# ACX3 – Acyl-coenzyme A oxidase 3, peroxisomal in Arabidopsis thaliana

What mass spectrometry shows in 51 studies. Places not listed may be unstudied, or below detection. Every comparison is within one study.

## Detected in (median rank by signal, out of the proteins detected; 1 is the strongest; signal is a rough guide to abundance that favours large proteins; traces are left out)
leaf epidermis: no. 370 of 3700 (1 study)
leaf epidermis (Arabidopsis thaliana with Fusarium graminearum): no. 400 of 3600 (1 study)
root: no. 750 of 5700 (6 studies, 330 to 1300)
cell suspension culture: no. 740 of 4800 (1 study)
seed: no. 760 of 4600 (2 studies, 600 to 910)
whole plant: no. 860 of 4600 (5 studies, 660 to 5500)
seedling: no. 1000 of 4300 (17 studies, middle half 720 to 1500)
leaf: no. 1300 of 3000 (8 studies, middle half 1200 to 1700)
dry seed: no. 1300 of 2800 (1 study)
seedling (Arabidopsis thaliana with Actinacidiphila bryophytorum): no. 1200 of 2400 (1 study)
mature pollen: no. 1500 of 3700 (1 study)
seedling (Arabidopsis thaliana with Actinacidiphila cocklensis): no. 1300 of 2400 (1 study)
rosette: no. 1600 of 3800 (3 studies, 1500 to 1800)
cultured cells: no. 2100 of 5100 (2 studies, 1700 to 2500)
shoot: no. 2000 of 4400 (5 studies, 540 to 2300)

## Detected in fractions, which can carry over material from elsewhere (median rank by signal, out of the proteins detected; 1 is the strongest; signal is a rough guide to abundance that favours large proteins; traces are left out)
hypocotyl, cytosol: no. 190 of 2900 (1 study)
cotyledon, soluble fraction: no. 280 of 1800 (1 study)
seed, monosomes: no. 1400 of 6300 (1 study)

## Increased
pNHP1 line vs wild type, in leaves of 28-day-old Arabidopsis thaliana plants: 1.8× (n=3)
pNHP2 line vs wild type, in leaves of 28-day-old Arabidopsis thaliana plants: 1.9× (n=3)
48 h vs 26 h after imbibition, in seeds of Arabidopsis thaliana Col-0: 2.4× (n=3)
imbibed (48 h) vs after-ripened seeds, monosomal fraction, in seeds of Arabidopsis thaliana accession Col-0: 3.2× (n=3)
proUBQ10::sfGFP-MfnG (OMY-producing) vs wild type, in shoots of 14-day-old Arabidopsis thaliana seedlings grown on MS Gelzan plates: 2.1× (n=3)
carbon starvation vs control with carbon, in Arabidopsis thaliana Col-0 plants: 1.6× (n=4)
carbon starvation vs control with carbon, in atg5 knockout, in Arabidopsis thaliana plants: 1.8× (n=4)
carbon starvation vs control with carbon, in atg7 knockout, in Arabidopsis thaliana plants: 1.9× (n=4)
nitrogen starvation vs control with nitrogen, in atg7 knockout, in Arabidopsis thaliana plants: 1.5× (n=4)
carbon starvation vs control with carbon, in atg8 nine-gene mutant, in Arabidopsis thaliana plants: 1.8× (n=4)

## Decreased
72 h vs 48 h after imbibition, in seeds of Arabidopsis thaliana Col-0: 2.2× (n=3)
96 h white light vs 0 h (etiolated), in whole seedlings of Arabidopsis thaliana Col-0 grown 3 days in the dark: 1.5× (n=3)

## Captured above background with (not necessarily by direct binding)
MTF BirA mitochondrial pull-down vs wild-type control pull-down, in streptavidin pull-downs of mitochondria from Arabidopsis thaliana root cell cultures: 2.3× (n=3)
mRACE pull-down of MTF-labelled mitochondria vs wild-type negative control, root cultures, in mRACE affinity purifications from Arabidopsis thaliana root cultures: 2.7× (n=3)
mRACE pull-down of MTF-labelled mitochondria vs wild-type negative control, seedlings, in mRACE affinity purifications from seedlings of Arabidopsis thaliana: 2.8× (n=4)